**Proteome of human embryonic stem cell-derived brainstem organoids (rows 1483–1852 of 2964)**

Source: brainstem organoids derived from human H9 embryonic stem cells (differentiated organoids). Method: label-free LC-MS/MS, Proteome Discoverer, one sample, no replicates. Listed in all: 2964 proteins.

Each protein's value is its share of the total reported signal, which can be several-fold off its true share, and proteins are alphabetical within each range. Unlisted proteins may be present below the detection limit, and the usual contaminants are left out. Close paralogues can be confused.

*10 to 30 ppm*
Gene name	Protein
AAAS	Aladin
ABHD10	Palmitoyl-protein thioesterase ABHD10, mitochondrial
ABI1	Abl interactor 1
ACBD7	Acyl-CoA-binding domain-containing protein 7
ADD2	Beta-adducin
ADD3	Gamma-adducin
ADISSP	Adipose-secreted signaling protein
ADRM1	Proteasomal ubiquitin receptor ADRM1
AHCTF1	Protein ELYS
AIDA	Axin interactor, dorsalization-associated protein
AKAP12	A-kinase anchor protein 12
AKAP8L	A-kinase anchor protein 8-like
ALDH3A2	Aldehyde dehydrogenase family 3 member A2
ALPL	Alkaline phosphatase, tissue-nonspecific isozyme
AMPD2	AMP deaminase 2
AP2A2	AP-2 complex subunit alpha-2
AP3B1	AP-3 complex subunit beta-1
AP3M1	AP-3 complex subunit mu-1
APPL2	DCC-interacting protein 13-beta
ARL8B	ADP-ribosylation factor-like protein 8B
ARPP19	cAMP-regulated phosphoprotein 19
ARSA	Arylsulfatase A
ARSB	Arylsulfatase B
ATAD3A	ATPase family AAA domain-containing protein 3A
ATOX1	Copper transport protein ATOX1
ATP5MF	ATP synthase F(0) complex subunit f, mitochondrial
ATP6V1D	V-type proton ATPase subunit D
B3GAT3	Galactosylgalactosylxylosylprotein 3-beta-glucuronosyltransferase 3
BCAS2	Pre-mRNA-splicing factor SPF27
BCKDHA	2-oxoisovalerate dehydrogenase subunit alpha, mitochondrial
BOP1	Ribosome biogenesis protein BOP1
BPTF	Nucleosome-remodeling factor subunit BPTF
BRIX1	Ribosome biogenesis protein BRX1 homolog
BZW2	eIF5-mimic protein 1
C11orf98	Uncharacterized protein C11orf98
C12orf57	Protein C10
CACNA2D1	Voltage-dependent calcium channel subunit alpha-2/delta-1
CAND2	Cullin-associated NEDD8-dissociated protein 2
CAPN1	Calpain-1 catalytic subunit
CAPNS1	Calpain small subunit 1
CCDC6	Coiled-coil domain-containing protein 6
CDH2	Cadherin-2
CDK2	Cyclin-dependent kinase 2
CEP170	Centrosomal protein of 170 kDa
CETN2	Centrin-2
CFL2	Cofilin-2
CHD7	Chromodomain-helicase-DNA-binding protein 7
CHID1	Chitinase domain-containing protein 1
CHLSN	Protein cholesin
CHMP1B	Charged multivesicular body protein 1b
CKS1B	Cyclin-dependent kinases regulatory subunit 1
CLINT1	Clathrin interactor 1
CNOT1	CCR4-NOT transcription complex subunit 1
CNP	2',3'-cyclic-nucleotide 3'-phosphodiesterase
CNTN2	Contactin-2
COL2A1	Collagen alpha-1(II) chain
COPS5	COP9 signalosome complex subunit 5
CPSF3	Cleavage and polyadenylation specificity factor subunit 3
CPXM1	Probable carboxypeptidase X1
CRB2	Protein crumbs homolog 2
CRIP1	Cysteine-rich protein 1
CRTAP	Cartilage-associated protein
CRYAB	Alpha-crystallin B chain
CSK	Tyrosine-protein kinase CSK
CSTB	Cystatin-B
CSTF3	Cleavage stimulation factor subunit 3
CTNNA2	Catenin alpha-2
CTNNBL1	Beta-catenin-like protein 1
CUL5	Cullin-5
CYRIB	CYFIP-related Rac1 interactor B
DBI	Acyl-CoA-binding protein
DCAKD	Dephospho-CoA kinase domain-containing protein
DCTPP1	dCTP pyrophosphatase 1
DDAH1	N(G),N(G)-dimethylarginine dimethylaminohydrolase 1
DDT	D-dopachrome decarboxylase
DDX27	Probable ATP-dependent RNA helicase DDX27
DDX47	Probable ATP-dependent RNA helicase DDX47
DFFA	DNA fragmentation factor subunit alpha
DHCR7	7-dehydrocholesterol reductase
DHX30	ATP-dependent RNA helicase DHX30
DIABLO	Diablo IAP-binding mitochondrial protein
DLGAP4	Disks large-associated protein 4
DNAJB11	DnaJ homolog subfamily B member 11
DNAJC10	DnaJ homolog subfamily C member 10
DNAJC19	Mitochondrial import inner membrane translocase subunit TIM14
DNAJC9	DnaJ homolog subfamily C member 9
DNASE2	Deoxyribonuclease-2-alpha
DNMT3B	DNA (cytosine-5)-methyltransferase 3B
DNPEP	Aspartyl aminopeptidase
DPPA4	Developmental pluripotency-associated protein 4
ECI2	Enoyl-CoA delta isomerase 2
ECPAS	Proteasome adapter and scaffold protein ECM29
EHD1	EH domain-containing protein 1
EHMT1	Histone-lysine N-methyltransferase EHMT1
EIF1B	Eukaryotic translation initiation factor 1b
EIF2A	Eukaryotic translation initiation factor 2A
ELAC2	Zinc phosphodiesterase ELAC protein 2
EMC1	ER membrane protein complex subunit 1
EMC2	ER membrane protein complex subunit 2
EPHB4	Ephrin type-B receptor 4
ETHE1	Persulfide dioxygenase ETHE1, mitochondrial
EXOSC10	Exosome complex component 10
EXOSC2	Exosome complex component RRP4
EXOSC6	Exosome complex component MTR3
FAHD2A	Oxaloacetate tautomerase FAHD2A, mitochondrial
FAM136A	Protein FAM136A
FARSA	Phenylalanine--tRNA ligase alpha subunit
FBXO2	F-box only protein 2
FERMT2	Fermitin family homolog 2
FKBP5	Peptidyl-prolyl cis-trans isomerase FKBP5
FLII	Protein flightless-1 homolog
FLOT2	Flotillin-2
FN3K	Fructosamine-3-kinase
FTO	Alpha-ketoglutarate-dependent dioxygenase FTO
FTSJ3	pre-rRNA 2'-O-ribose RNA methyltransferase FTSJ3
GALK1	Galactokinase
GCDH	Glutaryl-CoA dehydrogenase, mitochondrial
GCSH	Glycine cleavage system H protein, mitochondrial
GFUS	GDP-L-fucose synthase
GIGYF2	GRB10-interacting GYF protein 2
GIT1	ARF GTPase-activating protein GIT1
GLB1	Beta-galactosidase
GLUL	Glutamine synthetase
GMFB	Glia maturation factor beta
GNAI3	Guanine nucleotide-binding protein G(i) subunit alpha-3
GNAO1	Guanine nucleotide-binding protein G(o) subunit alpha
GNAS	Guanine nucleotide-binding protein G(s) subunit alpha isoforms XLas
GPC1	Glypican-1
GRPEL1	GrpE protein homolog 1, mitochondrial
GSK3B	Glycogen synthase kinase-3 beta
GTF2F1	General transcription factor IIF subunit 1
GTPBP1	GTP-binding protein 1
H1-2	Histone H1.2
HDHD5	Haloacid dehalogenase-like hydrolase domain-containing 5
HGS	Hepatocyte growth factor-regulated tyrosine kinase substrate
HIP1	Huntingtin-interacting protein 1
HK2	Hexokinase-2
HLA-A	HLA class I histocompatibility antigen, A alpha chain
HNRNPLL	Heterogeneous nuclear ribonucleoprotein L-like
HSDL2	Hydroxysteroid dehydrogenase-like protein 2
HTATSF1	17S U2 SnRNP complex component HTATSF1
IARS2	Isoleucine--tRNA ligase, mitochondrial
IGFBPL1	Insulin-like growth factor-binding protein-like 1
IPO9	Importin-9
IRF2BPL	Probable E3 ubiquitin-protein ligase IRF2BPL
ISOC1	Isochorismatase domain-containing protein 1
KDM3B	Lysine-specific demethylase 3B
KPNA3	Importin subunit alpha-4
KPNA6	Importin subunit alpha-7
LAMA1	Laminin subunit alpha-1
LAMB1	Laminin subunit beta-1
LAMC1	Laminin subunit gamma-1
LARP1	La-related protein 1
LGALS1	Galectin-1
LIG1	DNA ligase 1
LIN28B	Protein lin-28 homolog B
LIN7A	Protein lin-7 homolog A
LNPK	Endoplasmic reticulum junction formation protein lunapark
LSM1	U6 snRNA-associated Sm-like protein LSm1
LSM14B	Protein LSM14 homolog B
LUC7L3	Luc7-like protein 3
LZTFL1	Leucine zipper transcription factor-like protein 1
MAP1LC3A	Microtubule-associated protein 1 light chain 3 alpha
MAP1S	Microtubule-associated protein 1S
MAP6	Microtubule-associated protein 6
MAPT	Microtubule-associated protein tau
MAZ	Myc-associated zinc finger protein
MBD3	Methyl-CpG-binding domain protein 3
MORF4L2	Mortality factor 4-like protein 2
MPI	Mannose-6-phosphate isomerase
MRPL11	Large ribosomal subunit protein uL11m
MRPL13	Large ribosomal subunit protein uL13m
MRPL17	Large ribosomal subunit protein bL17m
MRPL23	Large ribosomal subunit protein uL23m
MRPL27	Large ribosomal subunit protein bL27m
MRPL39	Large ribosomal subunit protein mL39
MRPL45	Large ribosomal subunit protein mL45
MRPS22	Small ribosomal subunit protein mS22
MRPS7	Small ribosomal subunit protein uS7m
MRTO4	mRNA turnover protein 4 homolog
MT-ATP8	ATP synthase F(0) complex subunit 8
MTA3	Metastasis-associated protein MTA3
MTCH1	Mitochondrial carrier homolog 1
MTHFD1L	Monofunctional C1-tetrahydrofolate synthase, mitochondrial
MTREX	Exosome RNA helicase MTR4
NAPB	Beta-soluble NSF attachment protein
NAPG	Gamma-soluble NSF attachment protein
NAT14	Probable N-acetyltransferase 14
NCKAP1	Nck-associated protein 1
NDC1	Nucleoporin NDC1
NDUFA13	NADH dehydrogenase [ubiquinone] 1 alpha subcomplex subunit 13
NDUFA2	NADH dehydrogenase [ubiquinone] 1 alpha subcomplex subunit 2
NDUFA6	NADH dehydrogenase [ubiquinone] 1 alpha subcomplex subunit 6
NDUFS2	NADH dehydrogenase [ubiquinone] iron-sulfur protein 2, mitochondrial
NDUFS6	NADH dehydrogenase [ubiquinone] iron-sulfur protein 6, mitochondrial
NDUFS7	NADH dehydrogenase [ubiquinone] iron-sulfur protein 7, mitochondrial
NDUFV1	NADH dehydrogenase [ubiquinone] flavoprotein 1, mitochondrial
NECTIN2	Nectin-2
NEK9	Serine/threonine-protein kinase Nek9
NHERF1	Na(+)/H(+) exchange regulatory cofactor NHE-RF1
NHLRC2	NHL repeat-containing protein 2
NLN	Neurolysin, mitochondrial
NOL6	Nucleolar protein 6
NRBP1	Nuclear receptor-binding protein
NSUN2	RNA cytosine C(5)-methyltransferase NSUN2
NUCB2	Nucleobindin-2
NUDCD1	NudC domain-containing protein 1
NUDT3	Diphosphoinositol polyphosphate phosphohydrolase 1
NUFIP2	FMR1-interacting protein NUFIP2
NUP205	Nuclear pore complex protein Nup205
NUP54	Nucleoporin p54
NXN	Nucleoredoxin
OCIAD1	OCIA domain-containing protein 1
OGT	UDP-N-acetylglucosamine--peptide N-acetylglucosaminyltransferase 110 kDa subunit
OPA1	Dynamin-like GTPase OPA1, mitochondrial
PAIP1	Polyadenylate-binding protein-interacting protein 1
PAK4	Serine/threonine-protein kinase PAK 4
PALLD	Palladin
PANK4	4'-phosphopantetheine phosphatase
PCK2	Phosphoenolpyruvate carboxykinase [GTP], mitochondrial
PCYOX1L	Prenylcysteine oxidase 1-like
PDCD10	Programmed cell death protein 10
PDE4DIP	Myomegalin
PDLIM3	PDZ and LIM domain protein 3
PDXP	Chronophin
PEF1	Peflin
PEG10	Retrotransposon-derived protein PEG10
PEPD	Xaa-Pro dipeptidase
PIGT	GPI-anchor transamidase component PIGT
PITPNA	Phosphatidylinositol transfer protein alpha isoform
PITPNB	Phosphatidylinositol transfer protein beta isoform
PITRM1	Presequence protease, mitochondrial
PLCB3	1-phosphatidylinositol 4,5-bisphosphate phosphodiesterase beta-3
PLOD1	Procollagen-lysine,2-oxoglutarate 5-dioxygenase 1
PLOD3	Multifunctional procollagen lysine hydroxylase and glycosyltransferase LH3
PMPCA	Mitochondrial-processing peptidase subunit alpha
PMVK	Phosphomevalonate kinase
PNKP	Bifunctional polynucleotide phosphatase/kinase
POFUT1	GDP-fucose protein O-fucosyltransferase 1
POGZ	Pogo transposable element with ZNF domain
POLD1	DNA polymerase delta catalytic subunit
POLD2	DNA polymerase delta subunit 2
POLE3	DNA polymerase epsilon subunit 3
PON2	Serum paraoxonase/arylesterase 2
PPA2	Inorganic pyrophosphatase 2, mitochondrial
PPAN	Suppressor of SWI4 1 homolog
PPIE	Peptidyl-prolyl cis-trans isomerase E
PPIF	Peptidyl-prolyl cis-trans isomerase F, mitochondrial
PPIG	Peptidyl-prolyl cis-trans isomerase G
PPIH	Peptidyl-prolyl cis-trans isomerase H
PPIL3	Peptidyl-prolyl cis-trans isomerase-like 3
PPP1R8	Nuclear inhibitor of protein phosphatase 1
PPP4R2	Serine/threonine-protein phosphatase 4 regulatory subunit 2
PQBP1	Polyglutamine-binding protein 1
PREB	Guanine nucleotide-exchange factor SEC12
PRR36	Proline-rich protein 36
PSMD9	26S proteasome non-ATPase regulatory subunit 9
PTGR1	Prostaglandin reductase 1
PTPN1	Tyrosine-protein phosphatase non-receptor type 1
PTPN11	Tyrosine-protein phosphatase non-receptor type 11
PWP1	Periodic tryptophan protein 1 homolog
PXDN	Peroxidasin homolog
PYCR2	Pyrroline-5-carboxylate reductase 2
PYM1	Partner of Y14 and mago
RAB5A	Ras-related protein Rab-5A
RAB6A	Ras-related protein Rab-6A
RAB8B	Ras-related protein Rab-8B
RAD50	DNA repair protein RAD50
RAVER1	Ribonucleoprotein PTB-binding 1
RBM22	Pre-mRNA-splicing factor RBM22
RBM28	RNA-binding protein 28
RCOR2	REST corepressor 2
RDH14	Retinol dehydrogenase 14
REM2	GTP-binding protein REM 2
RHOC	Rho-related GTP-binding protein RhoC
RHOT2	Mitochondrial Rho GTPase 2
RIF1	Telomere-associated protein RIF1
RNF2	E3 ubiquitin-protein ligase RING2
RPS27L	Ribosomal protein eS27-like
RPS4Y1	Small ribosomal subunit protein eS4, Y isoform 1
RPS6KA3	Ribosomal protein S6 kinase alpha-3
RRP12	RRP12-like protein
RRP1B	Ribosomal RNA processing protein 1 homolog B
RRP9	U3 small nucleolar RNA-interacting protein 2
RSRC2	Arginine/serine-rich coiled-coil protein 2
RTN3	Reticulon-3
RUFY3	Protein RUFY3
SACM1L	Phosphatidylinositol-3-phosphatase SAC1
SAFB2	Scaffold attachment factor B2
SAMHD1	Deoxynucleoside triphosphate triphosphohydrolase SAMHD1
SARS2	Serine--tRNA ligase, mitochondrial
SBDS	Ribosome maturation protein SBDS
SCAF8	SR-related and CTD-associated factor 8
SCAMP3	Secretory carrier-associated membrane protein 3
SCARB2	Lysosome membrane protein 2
SCRIB	Protein scribble homolog
SDSL	Serine dehydratase-like
SEC16A	Protein transport protein Sec16A
SEH1L	Nucleoporin SEH1
SELENBP1	Methanethiol oxidase
SENP3	Sentrin-specific protease 3
SFRP2	Secreted frizzled-related protein 2
SGPL1	Sphingosine-1-phosphate lyase 1
SH3PXD2B	SH3 and PX domain-containing protein 2B
SHPK	Sedoheptulokinase
SKIC8	Superkiller complex protein 8
SLC1A5	Neutral amino acid transporter B(0)
SLC2A3	Solute carrier family 2, facilitated glucose transporter member 3
SLC4A7	Sodium bicarbonate cotransporter 3
SNRPG	Small nuclear ribonucleoprotein G
SNX5	Sorting nexin-5
SORD	Sorbitol dehydrogenase
SOX2	Transcription factor SOX-2
SOX3	Transcription factor SOX-3
SPART	Spartin
SPC24	Kinetochore protein Spc24
SPCS2	Signal peptidase complex subunit 2
SPCS3	Signal peptidase complex subunit 3
SQSTM1	Sequestosome-1
SRC	Proto-oncogene tyrosine-protein kinase Src
SST	Somatostatin
STRBP	Spermatid perinuclear RNA-binding protein
STT3A	Dolichyl-diphosphooligosaccharide--protein glycosyltransferase subunit STT3A
STT3B	Dolichyl-diphosphooligosaccharide--protein glycosyltransferase subunit STT3B
STX4	Syntaxin-4
SUMF2	Inactive C-alpha-formylglycine-generating enzyme 2
SUN2	SUN domain-containing protein 2
SYMPK	Symplekin
TBCD	Tubulin-specific chaperone D
TBL2	Transducin beta-like protein 2
TCEAL3	Transcription elongation factor A protein-like 3
TERF2IP	Telomeric repeat-binding factor 2-interacting protein 1
THOP1	Thimet oligopeptidase
TIMM13	Mitochondrial import inner membrane translocase subunit Tim13
TIMM44	Mitochondrial import inner membrane translocase subunit TIM44
TKFC	Triokinase/FMN cyclase
TLE3	Transducin-like enhancer protein 3
TMED4	Transmembrane emp24 domain-containing protein 4
TMEM109	Voltage-gated monoatomic cation channel TMEM109
TMEM205	Transmembrane protein 205
TOLLIP	Toll-interacting protein
TOMM34	Mitochondrial import receptor subunit TOM34
TOMM40	Mitochondrial import receptor subunit TOM40 homolog
TRAPPC3	Trafficking protein particle complex subunit 3
TRIR	Telomerase RNA component interacting RNase
TSR1	Pre-rRNA-processing protein TSR1 homolog
TTC9C	Tetratricopeptide repeat protein 9C
TTYH1	Protein tweety homolog 1
TWF2	Twinfilin-2
UBE2L3	Ubiquitin-conjugating enzyme E2 L3
UBE2O	(E3-independent) E2 ubiquitin-conjugating enzyme
UBQLN2	Ubiquilin-2
UBXN7	UBX domain-containing protein 7
UCHL3	Ubiquitin carboxyl-terminal hydrolase isozyme L3
UMPS	Uridine 5'-monophosphate synthase
UQCRQ	Cytochrome b-c1 complex subunit 8
USP11	Ubiquitin carboxyl-terminal hydrolase 11
USP9X	Ubiquitin carboxyl-terminal hydrolase 9X
UTP18	U3 small nucleolar RNA-associated protein 18 homolog
VPS26A	Vacuolar protein sorting-associated protein 26A
WASL	Actin nucleation-promoting factor WASL
WDHD1	WD repeat and HMG-box DNA-binding protein 1
WDR36	WD repeat-containing protein 36
WDR82	WD repeat-containing protein 82
XPO7	Exportin-7
YTHDF2	YTH domain-containing family protein 2
ZCCHC8	Zinc finger CCHC domain-containing protein 8
ZNF219	Zinc finger protein 219
ZNF532	Zinc finger protein 532
ZRANB2	Zinc finger Ran-binding domain-containing protein 2